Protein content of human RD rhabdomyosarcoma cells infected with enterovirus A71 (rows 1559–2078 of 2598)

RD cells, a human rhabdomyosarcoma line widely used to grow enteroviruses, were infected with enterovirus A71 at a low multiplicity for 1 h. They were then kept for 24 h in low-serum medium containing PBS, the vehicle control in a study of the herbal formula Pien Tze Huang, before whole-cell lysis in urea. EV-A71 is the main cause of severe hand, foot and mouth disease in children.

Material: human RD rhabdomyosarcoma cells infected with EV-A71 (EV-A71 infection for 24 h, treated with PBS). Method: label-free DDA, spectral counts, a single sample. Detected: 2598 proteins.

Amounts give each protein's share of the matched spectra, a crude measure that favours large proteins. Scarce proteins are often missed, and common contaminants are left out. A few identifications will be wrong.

gene name	amount (ppm)
GINS1	190
TMED4	190
DERL1	190
ARMC6	190
CMSS1	190
ARF1	190
THOC3	190
SURF4	190
EXOSC2	190
H2BC1	190
SEC23A	190
THOC6	190
TOE1	190
GFM1	190
MYG1	190
EXOSC4	190
MRPL24	190
MAP3K20	190
SUZ12	190
ST13P5	190
QTRT1	190
IDE	190
LDLR	190
PPP2R5C	190
CELF1	190
ZNF593	190
AARSD1	190
SMARCC1	190
CRNKL1	190
DPH5	190
NSA2	190
TRMT1	190
ZMPSTE24	190
EDC4	190
DNAJC3	190
GRPEL1	190
CTNNB1	190
SEC23IP	190
ECI1	190
TUBA1C	190
SERPINI1	190
NACA	190
KDM1A	190
SLC2A1	190
CMPK1	190
ELOC	190
MIF	190
NDUFA8	190
MECP2	190
BDH1	190
COL19A1	190
SYT11	190
MRPL23	190
PRPF38A	190
MACF1	190
MARCKS	190
SOD1	190
CHMP3	190
RPS26	190
STXBP3	190
RBP1	190
GNB2	190
YJU2	190
RAB35	190
UTP20	190
GAR1	190
ZRANB2	190
MRPS26	190
EIF2B4	190
TBL2	190
MRPL20	190
UTP15	190
SDCBP	190
P3H3	190
NOSIP	190
PHF5A	190
DCAF13	190
REEP5	190
DYNLL1	190
GIGYF2	190
LGALS3BP	190
RBM34	190
ARL6IP5	190
DCK	190
NUP155	190
EPHA2	190
CNN2	190
MYL6B	190
KEAP1	190
RPP30	190
TOR1B	190
CDK5	190
ALDH7A1	190
ATP5PD	190
FAM98B	190
TOP2B	190
STMN1	190
BPNT2	190
UTP3	190
DNAJB6	190
NNMT	190
MRPL15	190
CSNK2B	190
CSRP2	190
NUFIP2	190
NXF1	190
SNX5	190
NOL8	190
CHMP4A	190
PSMD9	190
RNF2	190
PQBP1	190
STX3	190
DCUN1D1	190
PMVK	190
ITPA	190
COL4A1	190
SERPINE2	190
RNF40	190
RAB34	190
MTHFD1L	190
NPLOC4	190
FMR1	190
SPC25	190
C9orf78	190
LAMP2	190
DDX50	190
DNPEP	190
KPNA6	190
QKI	190
CLPX	190
YARS2	190
RFC2	190
EXOSC6	190
C11orf54	190
IFIT3	190
NOL6	190
TBC1D13	190
LMAN2L	190
MAP2K3	190
ADNP	190
LACTB2	190
TXLNG	190
NCBP3	190
ISYNA1	190
MRPL22	190
PUS1	190
NOL7	190
GALK1	190
COL4A2	190
BCKDHA	190
CHLSN	190
DCUN1D5	190
ATP6V1B2	190
GRB2	190
COIL	190
SMARCB1	190
PSMG1	190
PAFAH1B3	190
PDXK	190
SEH1L	190
CDK11B	190
MGAT2	190
LYPLA2	190
RPIA	190
CUL3	190
GGH	160
CCDC43	160
ACYP1	160
HEXB	160
TOMM22	160
PAIP1	160
TXNDC17	160
PMM2	160
DHCR7	160
CZIB	160
PBRM1	160
GNL3L	160
GLIPR2	160
FLII	160
ATG3	160
UBTD1	160
CUL4A	160
SIX1	160
RAB6B	160
MRPS16	160
SPRYD4	160
MCU	160
DPF2	160
HGS	160
DBR1	160
NDRG3	160
TIAL1	160
PLAU	160
SNRPC	160
UFC1	160
MAZ	160
SRSF6	160
SQSTM1	160
CMBL	160
PPIH	160
ATL3	160
HMGN1	160
TNFRSF10B	160
PHC2	160
LEMD2	160
LEO1	160
LLPH	160
IMPDH1	160
DDRGK1	160
RPS29	160
SORT1	160
WDHD1	160
PRRC2A	160
SLC4A1AP	160
OSGEP	160
GOLGA7	160
MRPL41	160
MACROD1	160
TERF2	160
HDHD2	160
CIRBP	160
LAMTOR1	160
BAX	160
PPP1CB	160
COPZ1	160
SNRPD3	160
ERH	160
NDUFS5	160
USP15	160
MPZL1	160
PIP4K2C	160
ABCD3	160
NUP133	160
JPT1	160
STX12	160
UTP4	160
APOOL	160
GPATCH4	160
TRA2A	160
PRP4K	160
MARCKSL1	160
SRSF2	160
UGCG	160
MT-CO2	160
FAM76A	160
NRCAM	160
DPM1	160
PIGK	160
OVCA2	160
NRDC	160
MOB1B	160
GTF3C4	160
VPS28	160
MRPS18A	160
RNF20	160
DCTN2	160
KGD4	160
IDH3G	160
CLPB	160
ARL1	160
HS1BP3	160
OASL	160
PALLD	160
IFT25	160
PTRH2	160
EXOSC1	160
RBPJ	160
TRAPPC3	160
SNX27	160
SDF2L1	160
METTL1	160
SCO1	160
EDC3	160
AAAS	160
S100A13	160
PTCD3	160
UBE2O	160
NMD3	160
NDUFA6	160
DDT	160
TJP1	160
RSL24D1	160
MCCC1	160
EED	160
HMG20A	160
RMDN1	160
MRPL58	160
THOC5	160
ABRAXAS2	160
MFAP1	160
PPA2	160
CTTNBP2NL	160
PDCL3	160
EXOSC5	160
OGFR	160
VPS4A	160
NOP53	160
ARFGAP1	160
DCXR	160
MESD	160
GBA1	160
SNRPD1	160
HCCS	160
UQCRB	160
HTATSF1	160
TOMM70	160
TRA2B	160
UCK2	160
FXR2	160
NEK7	160
HSD17B11	160
UBE2S	160
ADRM1	160
HNRNPH2	160
TMA16	160
NGDN	160
NME4	160
RGS10	160
RFC1	160
PELO	160
WDR82	160
LNPEP	160
RABL6	160
PLXNB2	160
H1-10	160
PRDX5	160
DERA	160
GRSF1	160
GOSR1	160
SERPINE1	160
PURA	160
MRPS23	160
TCEA3	160
NHP2	160
NDUFA13	160
ERGIC3	160
REXO2	160
BRD4	160
MGME1	160
CBS	160
PSMB2	160
EMC2	160
HSPA14	160
ATPAF2	160
CGAS	160
CCDC12	160
RTF2	160
NAP1L4	160
EMD	160
ATE1	160
RRM2	160
CAV1	160
PDIA5	160
CCDC25	160
MRPL38	160
NUDT9	160
HACD3	160
ATP6V1H	160
C11orf98	160
EEF1E1	160
BUD23	160
STX6	160
ACTL6A	160
EXOSC3	160
UPF3B	160
THBS1	160
STAT3	160
EXOSC9	160
THOC7	160
TMT1B	160
DNAJC10	160
PRCC	160
CHCHD2	160
ANTXR1	160
RBM22	160
SF3B6	160
EMC3	160
GSTK1	160
RAB12	160
PIP4K2A	160
SUGT1	160
VTA1	160
PSPC1	160
AKR7A2	160
ASAH1	160
IMP3	160
ZNF787	160
RHOG	160
ADAM9	160
CLPP	160
APLP2	160
TBL1XR1	160
POMK	160
FAM120A	160
AKAP8	160
ADAM10	160
TK1	160
MRPS15	160
TIGAR	160
ELOB	160
PGRMC2	160
NUP37	130
SCCPDH	130
METTL3	130
TAF15	130
CLCN5	130
TM9SF4	130
TMEM65	130
MRPL48	130
APEH	130
RNGTT	130
KIF4A	130
TBCE	130
UBXN7	130
SPRY4	130
FLOT1	130
MAGT1	130
MAP1LC3A	130
ARPC5	130
TRIM16	130
SEC24C	130
RAB1B	130
RBM3	130
NUP88	130
TMED5	130
B4GALT5	130
ATG4B	130
TPM3	130
CHAMP1	130
RAB13	130
SCAMP3	130
ZNF207	130
ATP6V1G1	130
NHLRC2	130
YEATS4	130
NUDT3	130
CDKN2A	130
PVR	130
S100A11	130
NDUFB7	130
BLVRA	130
NUTF2	130
RRAS2	130
FLOT2	130
PAFAH1B2	130
RBBP5	130
GAGE12G	130
SUGP2	130
DPCD	130
CCNT1	130
DHPS	130
QTRT2	130
DPP3	130
UNC45A	130
PCBD1	130
DCAF8	130
RBM26	130
TMED1	130
PTP4A2	130
FTH1	130
CBX1	130
COPS7A	130
RIC8A	130
TSEN34	130
PGM2	130
SLC38A4	130
GLMN	130
MAIP1	130
THEM6	130
DRAP1	130
SIGMAR1	130
TMOD3	130
RRAGC	130
SLC12A2	130
FKBP9	130
TMEM9	130
SSR4	130
RPS15	130
MRPL55	130
PPP1CA	130
SCAMP1	130
SPTLC1	130
TMEM11	130
DNAJC19	130
MAP1S	130
PALM2AKAP2	130
PDF	130
PPIL3	130
DNAAF10	130
DOCK10	130
SMYD1	130
ABI1	130
NUP107	130
DIS3	130
RPL29	130
TMCO1	130
PTBP3	130
RAB5B	130
PPP2R5D	130
PDLIM4	130
MTHFS	130
HINT1	130
DCTPP1	130
FKBP1A	130
HMBS	130
WDR26	130
C8orf33	130
NDUFC2	130
SMNDC1	130
MTX2	130
COX7A2L	130
AP2A2	130
CARHSP1	130
RCL1	130
ABT1	130
PEF1	130
DDX52	130
HERC5	130
SLC25A1	130